Title: ldhbb – L-lactate dehydrogenase B-B chain, Danio rerio

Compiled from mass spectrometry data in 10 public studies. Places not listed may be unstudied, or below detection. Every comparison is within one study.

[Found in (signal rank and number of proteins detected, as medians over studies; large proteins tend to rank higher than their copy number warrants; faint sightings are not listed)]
  retina [#23 of 1300 (1 study)]
  liver [#86 of 3000 (2 studies, 46 to 120)]
  brain [#160 of 800 (1 study)]
  testis [#300 of 1100 (1 study)]
  gastrointestinal tract [#470 of 1700 (1 study)]
  eye [#590 of 2700 (1 study)]
  gut [#300 of 480 (1 study)]
  larva [#2200 of 6000 (1 study)]
  PAC2 cells [#2300 of 6400 (1 study)]
  sperm [#2600 of 4700 (1 study)]

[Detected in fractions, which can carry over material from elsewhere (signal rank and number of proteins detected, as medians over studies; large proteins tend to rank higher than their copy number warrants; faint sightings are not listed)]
  retina photoreceptors, outer segments [#260 of 1000 (1 study)]

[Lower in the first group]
  bbs1 knockout vs wild type — whole eyes of adult zebrafish — 2.3-fold (n=4)